**SARS-CoV-2-infected versus uninfected primary human brain astrocytes (1 to 319 of 958)**

Primary astrocytes from healthy human cortex were infected with SARS-CoV-2 (isolate USA-WI1/2020) at a multiplicity of infection of 1 for 24 hours. They were compared with uninfected astrocytes from the same donors. The study describes SARS-CoV-2 replication in these cells as restricted. Proteins were measured by TMTpro isobaric-tag mass spectrometry.

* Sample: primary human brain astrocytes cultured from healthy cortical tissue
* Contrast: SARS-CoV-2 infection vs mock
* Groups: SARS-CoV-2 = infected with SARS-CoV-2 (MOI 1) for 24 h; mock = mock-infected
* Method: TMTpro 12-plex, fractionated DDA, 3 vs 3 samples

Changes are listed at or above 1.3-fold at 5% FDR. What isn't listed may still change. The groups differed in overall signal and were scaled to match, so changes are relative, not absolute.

Of 5582 proteins tested, 530 were higher and 428 lower in “SARS-CoV-2” than in “mock”.

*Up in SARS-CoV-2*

| gene name | protein id | fold change | consistent replicates | q |
| --- | --- | --- | --- | --- |
| HLA-DQA2 | P01906 | 4.6-fold | 3/3 | 0.007 |
| ANGPTL4 | Q9BY76 | 4.5-fold | 3/3 | 0.004 |
| CXCL6 | P80162 | 4.3-fold | 3/3 | 0.007 |
| NMES1 | Q9C002 | 3.8-fold | 3/3 | 0.007 |
| TOP1MT | Q969P6 | 3.6-fold | 3/3 | 0.02 |
| SMC6 | Q96SB8 | 3.4-fold | 3/3 | 0.03 |
| SOD2 | P04179 | 3.2-fold | 3/3 | 0.004 |
| PANX2 | Q96RD6 | 3.2-fold | 3/3 | 0.01 |
| H1-1 | Q02539 | 3.1-fold | 3/3 | 0.007 |
| HLA-H | P01893 | 3.1-fold | 3/3 | 0.004 |
| RMND5A | Q9H871 | 3.1-fold | 3/3 | 0.01 |
| CD74 | P04233 | 3.1-fold | 3/3 | 0.007 |
| CXCL8 | P10145 | 3-fold | 3/3 | 0.01 |
| HLA-DPA1 | P20036 | 3-fold | 3/3 | 0.007 |
| CRABP2 | P29373 | 3-fold | 3/3 | 0.02 |
| HMGA2 | P52926 | 3-fold | 3/3 | 0.01 |
| HAUS5 | O94927 | 2.9-fold | 3/3 | 0.01 |
| GBP7 | Q8N8V2 | 2.9-fold | 3/3 | 0.01 |
| HLA-DRA | P01903 | 2.9-fold | 3/3 | 0.007 |
| CRIP1 | P50238 | 2.8-fold | 3/3 | 0.01 |
| VWDE | Q8N2E2 | 2.8-fold | 3/3 | 0.007 |
| S100A4 | P26447 | 2.8-fold | 3/3 | 0.004 |
| H2AX | P16104 | 2.7-fold | 3/3 | 0.03 |
| VCAM1 | P19320 | 2.7-fold | 3/3 | 0.004 |
| NAMPT | P43490 | 2.7-fold | 3/3 | 0.004 |
| CEND1 | Q8N111 | 2.6-fold | 3/3 | 0.04 |
| NDE1 | Q9NXR1 | 2.6-fold | 3/3 | 0.007 |
| DAAM2 | Q86T65 | 2.5-fold | 3/3 | 0.04 |
| GSTM5 | P46439 | 2.5-fold | 3/3 | 0.02 |
| SLC7A11 | Q9UPY5 | 2.5-fold | 3/3 | 0.01 |
| HLA-DPB1 | P04440 | 2.4-fold | 3/3 | 0.02 |
| PLEKHO1 | Q53GL0 | 2.4-fold | 3/3 | 0.01 |
| S100A6 | P06703 | 2.4-fold | 3/3 | 0.01 |
| STMN1 | P16949 | 2.3-fold | 3/3 | 0.007 |
| CTSS | P25774 | 2.3-fold | 3/3 | 0.007 |
| HMGA1 | P17096 | 2.3-fold | 3/3 | 0.02 |
| IFIH1 | Q9BYX4 | 2.2-fold | 3/3 | 0.007 |
| SAA1 | P0DJI8 | 2.2-fold | 3/3 | 0.006 |
| CEBPB | P17676 | 2.2-fold | 3/3 | 0.009 |
| SLC43A3 | Q8NBI5 | 2.2-fold | 3/3 | 0.01 |
| BNIP3 | Q12983 | 2.2-fold | 3/3 | 0.01 |
| CEP131 | Q9UPN4 | 2.2-fold | 3/3 | 0.02 |
| CD55 | P08174 | 2.2-fold | 3/3 | 0.02 |
| ANXA8L1 | Q5VT79 | 2.2-fold | 3/3 | 0.01 |
| HMGB2 | P26583 | 2.2-fold | 3/3 | 0.01 |
| HSPE1 | P61604 | 2.2-fold | 3/3 | 0.01 |
| PLCB3 | Q01970 | 2.2-fold | 3/3 | 0.02 |
| TRAPPC9 | Q96Q05 | 2.1-fold | 3/3 | 0.03 |
| MYH6 | P13533 | 2.1-fold | 3/3 | 0.01 |
| H2BC26 | Q8N257 | 2.1-fold | 3/3 | 0.02 |
| CALCOCO1 | Q9P1Z2 | 2.1-fold | 3/3 | 0.01 |
| MYH11 | P35749 | 2-fold | 3/3 | 0.02 |
| FAM184A | Q8NB25 | 2-fold | 3/3 | 0.03 |
| CXCL1 | P09341 | 2-fold | 3/3 | 0.01 |
| MARCKSL1 | P49006 | 2-fold | 3/3 | 0.007 |
| ATP7B | P35670 | 2-fold | 3/3 | 0.04 |
| MX1 | P20591 | 2-fold | 3/3 | 0.007 |
| WNT5A | P41221 | 2-fold | 3/3 | 0.007 |
| CARHSP1 | Q9Y2V2 | 2-fold | 3/3 | 0.007 |
| KCNAB2 | Q13303 | 2-fold | 3/3 | 0.02 |
| DHFR | P00374 | 2-fold | 3/3 | 0.01 |
| PRKACG | P22612 | 2-fold | 3/3 | 0.01 |
| IGF2BP1 | Q9NZI8 | 2-fold | 3/3 | 0.01 |
| HSPD1 | P10809 | 1.9-fold | 3/3 | 0.01 |
| CKB | P12277 | 1.9-fold | 3/3 | 0.01 |
| CALM3 | P0DP25 | 1.9-fold | 3/3 | 0.007 |
| TNFAIP2 | Q03169 | 1.9-fold | 3/3 | 0.01 |
| RCN1 | Q15293 | 1.9-fold | 3/3 | 0.01 |
| MAPT | P10636 | 1.9-fold | 3/3 | 0.02 |
| MXRA7 | P84157 | 1.9-fold | 3/3 | 0.02 |
| TUBA8 | Q9NY65 | 1.8-fold | 3/3 | 0.03 |
| CHMP4B | Q9H444 | 1.8-fold | 3/3 | 0.007 |
| H1-4 | P10412 | 1.8-fold | 3/3 | 0.02 |
| STS | P08842 | 1.8-fold | 3/3 | 0.02 |
| FTH1 | P02794 | 1.8-fold | 3/3 | 0.01 |
| PTX3 | P26022 | 1.8-fold | 3/3 | 0.02 |
| TAGLN3 | Q9UI15 | 1.8-fold | 3/3 | 0.01 |
| SUSD2 | Q9UGT4 | 1.8-fold | 3/3 | 0.02 |
| ATP1B1 | P05026 | 1.8-fold | 3/3 | 0.01 |
| MME | P08473 | 1.8-fold | 3/3 | 0.01 |
| CA12 | O43570 | 1.8-fold | 3/3 | 0.01 |
| S100A8 | P05109 | 1.8-fold | 3/3 | 0.01 |
| H2AC6 | Q93077 | 1.8-fold | 3/3 | 0.02 |
| CDK1 | P06493 | 1.8-fold | 3/3 | 0.01 |
| H2AC20 | Q16777 | 1.8-fold | 3/3 | 0.02 |
| GRIPAP1 | Q4V328 | 1.8-fold | 3/3 | 0.03 |
| HDGF | P51858 | 1.8-fold | 3/3 | 0.01 |
| IFIT3 | O14879 | 1.8-fold | 3/3 | 0.009 |
| NDRG1 | Q92597 | 1.8-fold | 3/3 | 0.01 |
| H1-3 | P16402 | 1.8-fold | 3/3 | 0.01 |
| PLIN2 | Q99541 | 1.8-fold | 3/3 | 0.01 |
| CCS | O14618 | 1.8-fold | 3/3 | 0.01 |
| IFNGR1 | P15260 | 1.7-fold | 3/3 | 0.03 |
| MAFF | Q9ULX9 | 1.7-fold | 3/3 | 0.02 |
| EFNB1 | P98172 | 1.7-fold | 3/3 | 0.03 |
| DCN | P07585 | 1.7-fold | 3/3 | 0.01 |
| PPIF | P30405 | 1.7-fold | 3/3 | 0.02 |
| HMGB1 | P09429 | 1.7-fold | 3/3 | 0.01 |
| GCLC | P48506 | 1.7-fold | 3/3 | 0.009 |
| ATP5IF1 | Q9UII2 | 1.7-fold | 3/3 | 0.009 |
| DMAC2L | Q99766 | 1.7-fold | 3/3 | 0.02 |
| BET1 | O15155 | 1.7-fold | 3/3 | 0.01 |
| SAP130 | Q9H0E3 | 1.7-fold | 3/3 | 0.02 |
| CD63 | P08962 | 1.7-fold | 3/3 | 0.009 |
| C3 | P01024 | 1.7-fold | 3/3 | 0.01 |
| CASP7 | P55210 | 1.7-fold | 3/3 | 0.01 |
| APBB2 | Q92870 | 1.7-fold | 3/3 | 0.01 |
| CETN3 | O15182 | 1.7-fold | 3/3 | 0.02 |
| PSME1 | Q06323 | 1.7-fold | 3/3 | 0.01 |
| ENY2 | Q9NPA8 | 1.7-fold | 3/3 | 0.03 |
| GGT5 | P36269 | 1.7-fold | 3/3 | 0.01 |
| DYNLL2 | Q96FJ2 | 1.7-fold | 3/3 | 0.01 |
| PAFAH1B3 | Q15102 | 1.7-fold | 3/3 | 0.01 |
| SCAF4 | O95104 | 1.7-fold | 3/3 | 0.02 |
| OCIAD2 | Q56VL3 | 1.7-fold | 3/3 | 0.04 |
| TFAM | Q00059 | 1.7-fold | 3/3 | 0.01 |
| OASL | Q15646 | 1.7-fold | 3/3 | 0.02 |
| CYP27A1 | Q02318 | 1.6-fold | 3/3 | 0.009 |
| TOMM20 | Q15388 | 1.6-fold | 3/3 | 0.01 |
| H1-5 | P16401 | 1.6-fold | 3/3 | 0.03 |
| FAM162A | Q96A26 | 1.6-fold | 3/3 | 0.01 |
| AKR1B10 | O60218 | 1.6-fold | 3/3 | 0.04 |
| PSMD10 | O75832 | 1.6-fold | 3/3 | 0.01 |
| MYO15A | Q9UKN7 | 1.6-fold | 3/3 | 0.02 |
| TUBB2B | Q9BVA1 | 1.6-fold | 3/3 | 0.03 |
| ADH1B | P00325 | 1.6-fold | 3/3 | 0.03 |
| GLCE | O94923 | 1.6-fold | 3/3 | 0.01 |
| PRDX2 | P32119 | 1.6-fold | 3/3 | 0.01 |
| CD82 | P27701 | 1.6-fold | 3/3 | 0.01 |
| TMED4 | Q7Z7H5 | 1.6-fold | 3/3 | 0.01 |
| TOMM34 | Q15785 | 1.6-fold | 3/3 | 0.01 |
| TINAGL1 | Q9GZM7 | 1.6-fold | 3/3 | 0.02 |
| PREX1 | Q8TCU6 | 1.6-fold | 3/3 | 0.01 |
| GOLGA8R | I6L899 | 1.6-fold | 3/3 | 0.04 |
| BSG | P35613 | 1.6-fold | 3/3 | 0.02 |
| ATP5PD | O75947 | 1.6-fold | 3/3 | 0.02 |
| APOO | Q9BUR5 | 1.6-fold | 3/3 | 0.01 |
| SPINT1 | O43278 | 1.6-fold | 3/3 | 0.03 |
| TPI1 | P60174 | 1.6-fold | 3/3 | 0.02 |
| RAB27B | O00194 | 1.6-fold | 3/3 | 0.03 |
| S100A9 | P06702 | 1.6-fold | 3/3 | 0.01 |
| PLA2G4A | P47712 | 1.6-fold | 3/3 | 0.01 |
| UXS1 | Q8NBZ7 | 1.6-fold | 3/3 | 0.01 |
| PTGES3 | Q15185 | 1.6-fold | 3/3 | 0.01 |
| SDC4 | P31431 | 1.6-fold | 3/3 | 0.01 |
| PSIP1 | O75475 | 1.6-fold | 3/3 | 0.02 |
| SLC22A23 | A1A5C7 | 1.6-fold | 3/3 | 0.01 |
| TMA7 | Q9Y2S6 | 1.6-fold | 3/3 | 0.01 |
| NASP | P49321 | 1.6-fold | 3/3 | 0.01 |
| LCP1 | P13796 | 1.6-fold | 3/3 | 0.01 |
| S100A10 | P60903 | 1.6-fold | 3/3 | 0.02 |
| NPM1 | P06748 | 1.6-fold | 3/3 | 0.02 |
| HNRNPAB | Q99729 | 1.6-fold | 3/3 | 0.02 |
| F11R | Q9Y624 | 1.6-fold | 3/3 | 0.01 |
| TXN | P10599 | 1.6-fold | 3/3 | 0.02 |
| CHCHD3 | Q9NX63 | 1.6-fold | 3/3 | 0.01 |
| MED15 | Q96RN5 | 1.6-fold | 3/3 | 0.01 |
| CFDP1 | Q9UEE9 | 1.6-fold | 3/3 | 0.01 |
| CPM | P14384 | 1.6-fold | 3/3 | 0.01 |
| FAM3C | Q92520 | 1.5-fold | 3/3 | 0.05 |

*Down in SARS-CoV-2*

| gene | accession | fold change | consistent replicates | q |
| --- | --- | --- | --- | --- |
| AQP1 | P29972 | 7.3-fold | 3/3 | 0.02 |
| ALDH1A2 | O94788 | 4.5-fold | 3/3 | 0.002 |
| EPHX1 | P07099 | 4.3-fold | 3/3 | 0.01 |
| TTF2 | Q9UNY4 | 3.7-fold | 3/3 | 0.02 |
| ITGA4 | P13612 | 3.3-fold | 3/3 | 0.02 |
| CD70 | P32970 | 3-fold | 3/3 | 0.009 |
| MFAP2 | P55001 | 2.8-fold | 3/3 | 0.03 |
| LUM | P51884 | 2.5-fold | 3/3 | 0.007 |
| AEBP1 | Q8IUX7 | 2.4-fold | 3/3 | 0.05 |
| PALLD | Q8WX93 | 2.3-fold | 3/3 | 0.01 |
| TGFB1I1 | O43294 | 2.3-fold | 3/3 | 0.01 |
| SLC7A5 | Q01650 | 2.3-fold | 3/3 | 0.007 |
| TPM1 | P09493 | 2.3-fold | 3/3 | 0.007 |
| TPM2 | P07951 | 2.2-fold | 3/3 | 0.02 |
| DOCK3 | Q8IZD9 | 2.2-fold | 3/3 | 0.02 |
| TRAM2 | Q15035 | 2.2-fold | 3/3 | 0.007 |
| FILIP1L | Q4L180 | 2.2-fold | 3/3 | 0.01 |
| SARS2 | Q9NP81 | 2.2-fold | 3/3 | 0.006 |
| NT5DC3 | Q86UY8 | 2.2-fold | 3/3 | 0.006 |
| POTEF | A5A3E0 | 2.2-fold | 3/3 | 0.02 |
| ADAM12 | O43184 | 2.2-fold | 3/3 | 0.02 |
| HLA-B | P01889 | 2.1-fold | 3/3 | 0.03 |
| PPME1 | Q9Y570 | 2.1-fold | 3/3 | 0.006 |
| HLA-A | P04439 | 2.1-fold | 3/3 | 0.009 |
| JPH2 | Q9BR39 | 2.1-fold | 3/3 | 0.02 |
| EPDR1 | Q9UM22 | 2.1-fold | 3/3 | 0.01 |
| CALD1 | Q05682 | 2.1-fold | 3/3 | 0.02 |
| HSPB1 | P04792 | 2-fold | 3/3 | 0.01 |
| PDLIM7 | Q9NR12 | 2-fold | 3/3 | 0.007 |
| ACTA2 | P62736 | 2-fold | 3/3 | 0.01 |
| TAGLN | Q01995 | 2-fold | 3/3 | 0.01 |
| CEMIP | Q8WUJ3 | 2-fold | 3/3 | 0.007 |
| SQLE | Q14534 | 1.9-fold | 3/3 | 0.02 |
| KDELR1 | P24390 | 1.9-fold | 3/3 | 0.007 |
| GJA1 | P17302 | 1.9-fold | 3/3 | 0.007 |
| LMOD1 | P29536 | 1.9-fold | 3/3 | 0.01 |
| FRMD5 | Q7Z6J6 | 1.9-fold | 3/3 | 0.02 |
| MT-ATP6 | P00846 | 1.9-fold | 3/3 | 0.007 |
| TNS1 | Q9HBL0 | 1.9-fold | 3/3 | 0.01 |
| ALDH1B1 | P30837 | 1.9-fold | 3/3 | 0.007 |
| OAT | P04181 | 1.9-fold | 3/3 | 0.007 |
| ATP13A2 | Q9NQ11 | 1.9-fold | 3/3 | 0.01 |
| CES1 | P23141 | 1.9-fold | 3/3 | 0.01 |
| STEAP3 | Q658P3 | 1.9-fold | 3/3 | 0.04 |
| FBLN1 | P23142 | 1.9-fold | 3/3 | 0.01 |
| CSRP1 | P21291 | 1.9-fold | 3/3 | 0.01 |
| AFG1L | Q8WV93 | 1.9-fold | 3/3 | 0.03 |
| PDLIM5 | Q96HC4 | 1.9-fold | 3/3 | 0.01 |
| LOXL4 | Q96JB6 | 1.8-fold | 3/3 | 0.009 |
| PICALM | Q13492 | 1.8-fold | 3/3 | 0.007 |
| MSMO1 | Q15800 | 1.8-fold | 3/3 | 0.007 |
| SLC7A1 | P30825 | 1.8-fold | 3/3 | 0.01 |
| NOMO3 | P69849 | 1.8-fold | 3/3 | 0.01 |
| MYADM | Q96S97 | 1.8-fold | 3/3 | 0.01 |
| FITM2 | Q8N6M3 | 1.8-fold | 3/3 | 0.01 |
| CCN2 | P29279 | 1.8-fold | 3/3 | 0.01 |
| TSPO | P30536 | 1.8-fold | 3/3 | 0.01 |
| CLN3 | Q13286 | 1.8-fold | 3/3 | 0.02 |
| NIPSNAP3A | Q9UFN0 | 1.8-fold | 3/3 | 0.01 |
| ACOX3 | O15254 | 1.8-fold | 3/3 | 0.007 |
| ACSL3 | O95573 | 1.8-fold | 3/3 | 0.01 |
| DES | P17661 | 1.7-fold | 3/3 | 0.03 |
| GALC | P54803 | 1.7-fold | 3/3 | 0.007 |
| MOXD1 | Q6UVY6 | 1.7-fold | 3/3 | 0.01 |
| LMCD1 | Q9NZU5 | 1.7-fold | 3/3 | 0.04 |
| MXRA5 | Q9NR99 | 1.7-fold | 3/3 | 0.04 |
| THBS1 | P07996 | 1.7-fold | 3/3 | 0.02 |
| PSAT1 | Q9Y617 | 1.7-fold | 3/3 | 0.01 |
| ARL1 | P40616 | 1.7-fold | 3/3 | 0.01 |
| SLC3A2 | P08195 | 1.7-fold | 3/3 | 0.01 |
| TK2 | O00142 | 1.7-fold | 3/3 | 0.02 |
| GALNT2 | Q10471 | 1.7-fold | 3/3 | 0.02 |
| EPHB2 | P29323 | 1.7-fold | 3/3 | 0.02 |
| IGFBP7 | Q16270 | 1.7-fold | 3/3 | 0.01 |
| DHCR7 | Q9UBM7 | 1.7-fold | 3/3 | 0.009 |
| LDLRAP1 | Q5SW96 | 1.7-fold | 3/3 | 0.01 |
| CLEC4F | Q8N1N0 | 1.7-fold | 3/3 | 0.05 |
| GOPC | Q9HD26 | 1.7-fold | 3/3 | 0.02 |
| ARPC4 | P59998 | 1.7-fold | 3/3 | 0.01 |
| ACTN1 | P12814 | 1.7-fold | 3/3 | 0.01 |
| CAP1 | Q01518 | 1.7-fold | 3/3 | 0.01 |
| FAP | Q12884 | 1.7-fold | 3/3 | 0.02 |
| FBN1 | P35555 | 1.7-fold | 3/3 | 0.03 |
| SERPINH1 | P50454 | 1.7-fold | 3/3 | 0.01 |
| RDH13 | Q8NBN7 | 1.7-fold | 3/3 | 0.009 |
| LOXL1 | Q08397 | 1.7-fold | 3/3 | 0.01 |
| MMP2 | P08253 | 1.7-fold | 3/3 | 0.02 |
| HACD2 | Q6Y1H2 | 1.7-fold | 3/3 | 0.009 |
| RPS4Y1 | P22090 | 1.7-fold | 3/3 | 0.009 |
| PYGL | P06737 | 1.7-fold | 3/3 | 0.01 |
| MMP14 | P50281 | 1.7-fold | 3/3 | 0.03 |
| SORBS1 | Q9BX66 | 1.7-fold | 3/3 | 0.04 |
| ARPC2 | O15144 | 1.7-fold | 3/3 | 0.01 |
| LIMS1 | P48059 | 1.7-fold | 3/3 | 0.02 |
| LPCAT2 | Q7L5N7 | 1.6-fold | 3/3 | 0.02 |
| CRYZ | Q08257 | 1.6-fold | 3/3 | 0.02 |
| SLC2A1 | P11166 | 1.6-fold | 3/3 | 0.04 |
| NPC2 | P61916 | 1.6-fold | 3/3 | 0.01 |
| TACSTD2 | P09758 | 1.6-fold | 3/3 | 0.05 |
| APOL2 | Q9BQE5 | 1.6-fold | 3/3 | 0.01 |
| FHL2 | Q14192 | 1.6-fold | 3/3 | 0.02 |
| ANPEP | P15144 | 1.6-fold | 3/3 | 0.01 |
| ILK | Q13418 | 1.6-fold | 3/3 | 0.02 |
| IGFBP5 | P24593 | 1.6-fold | 3/3 | 0.02 |
| CAP2 | P40123 | 1.6-fold | 3/3 | 0.01 |
| FERMT2 | Q96AC1 | 1.6-fold | 3/3 | 0.01 |
| VASP | P50552 | 1.6-fold | 3/3 | 0.01 |
| ARPC1A | Q92747 | 1.6-fold | 3/3 | 0.01 |
| CD151 | P48509 | 1.6-fold | 3/3 | 0.01 |
| PAWR | Q96IZ0 | 1.6-fold | 3/3 | 0.02 |
| RDH11 | Q8TC12 | 1.6-fold | 3/3 | 0.01 |
| WDFY1 | Q8IWB7 | 1.6-fold | 3/3 | 0.01 |
| DAPK3 | O43293 | 1.6-fold | 3/3 | 0.01 |
| COG7 | P83436 | 1.6-fold | 3/3 | 0.01 |
| VAT1 | Q99536 | 1.6-fold | 3/3 | 0.01 |
| YIF1A | O95070 | 1.6-fold | 3/3 | 0.02 |
| DGKA | P23743 | 1.6-fold | 3/3 | 0.01 |
| CERS6 | Q6ZMG9 | 1.6-fold | 3/3 | 0.01 |
| PLXND1 | Q9Y4D7 | 1.6-fold | 3/3 | 0.01 |
| ALG11 | Q2TAA5 | 1.6-fold | 3/3 | 0.01 |
| RAB29 | O14966 | 1.6-fold | 3/3 | 0.01 |
| CNN3 | Q15417 | 1.6-fold | 3/3 | 0.02 |
| RAB22A | Q9UL26 | 1.6-fold | 3/3 | 0.03 |
| ITGA11 | Q9UKX5 | 1.6-fold | 3/3 | 0.01 |
| POSTN | Q15063 | 1.6-fold | 3/3 | 0.05 |
| EHD2 | Q9NZN4 | 1.6-fold | 3/3 | 0.01 |
| NOMO1 | Q15155 | 1.6-fold | 3/3 | 0.01 |
| AP2S1 | P53680 | 1.6-fold | 3/3 | 0.01 |
| VKORC1 | Q9BQB6 | 1.6-fold | 3/3 | 0.04 |
| PTPRE | P23469 | 1.6-fold | 3/3 | 0.05 |
| PLOD1 | Q02809 | 1.6-fold | 3/3 | 0.01 |
| PTDSS1 | P48651 | 1.6-fold | 3/3 | 0.01 |
| CTNNB1 | P35222 | 1.6-fold | 3/3 | 0.02 |
| ACTB | P60709 | 1.6-fold | 3/3 | 0.01 |
| PLAU | P00749 | 1.6-fold | 3/3 | 0.01 |
| LMF2 | Q9BU23 | 1.6-fold | 3/3 | 0.02 |
| PTPRM | P28827 | 1.6-fold | 3/3 | 0.01 |
| RERE | Q9P2R6 | 1.6-fold | 3/3 | 0.03 |
| MFGE8 | Q08431 | 1.6-fold | 3/3 | 0.01 |
| ABLIM3 | O94929 | 1.6-fold | 3/3 | 0.02 |
| TM7SF3 | Q9NS93 | 1.6-fold | 3/3 | 0.03 |
| CDIP1 | Q9H305 | 1.6-fold | 3/3 | 0.05 |
| LTBP1 | Q14766 | 1.6-fold | 3/3 | 0.04 |
| RFT1 | Q96AA3 | 1.5-fold | 3/3 | 0.01 |
| WNK1 | Q9H4A3 | 1.5-fold | 3/3 | 0.04 |
| TMEM167A | Q8TBQ9 | 1.5-fold | 3/3 | 0.02 |
| ARPC1B | O15143 | 1.5-fold | 3/3 | 0.01 |
| FLNB | O75369 | 1.5-fold | 3/3 | 0.01 |
| RAB4A | P20338 | 1.5-fold | 3/3 | 0.01 |
| MEST | Q5EB52 | 1.5-fold | 3/3 | 0.04 |
| THBS2 | P35442 | 1.5-fold | 3/3 | 0.01 |
| FADS3 | Q9Y5Q0 | 1.5-fold | 3/3 | 0.01 |
| BACE2 | Q9Y5Z0 | 1.5-fold | 3/3 | 0.05 |
| EBP | Q15125 | 1.5-fold | 3/3 | 0.01 |
| SCD | O00767 | 1.5-fold | 3/3 | 0.04 |
| ARF4 | P18085 | 1.5-fold | 3/3 | 0.02 |
| CORO1C | Q9ULV4 | 1.5-fold | 3/3 | 0.01 |
| ATP9A | O75110 | 1.5-fold | 3/3 | 0.02 |
| SEC61A1 | P61619 | 1.5-fold | 3/3 | 0.02 |

Raised proteins include antigen-presentation components (HLA-DRA, HLA-DPA1, CD74), the interferon-inducible GTPase GBP7, the chemokines CXCL8 and CXCL6, VCAM1, SOD2 and NAMPT, which together point to an inflammatory, cytokine-driven response. Lowered proteins include contractile and focal-adhesion proteins (caldesmon, tropomyosins 1 and 2, MYL9, palladin, TGFB1I1) and matrix proteins such as lumican and MFAP2. With limited viral replication, part of the response may stem from exposure to the inoculum.